## A0A0X9UWL5 (GCT-A5 light chain variable region) in Homo sapiens

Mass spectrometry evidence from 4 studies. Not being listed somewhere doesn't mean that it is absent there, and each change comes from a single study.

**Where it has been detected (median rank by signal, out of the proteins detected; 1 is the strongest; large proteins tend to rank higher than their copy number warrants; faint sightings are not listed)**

  vagina (microbial community with Homo sapiens): no. 100 of 520 (1 study)
  meninges: no. 1600 of 2400 (1 study)
  craniopharyngioma: no. 2800 of 5300 (1 study)

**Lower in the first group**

  psoriatic lesional skin vs healthy skin — skin biopsies of human volunteers and psoriasis patients — 1.9-fold (n=5)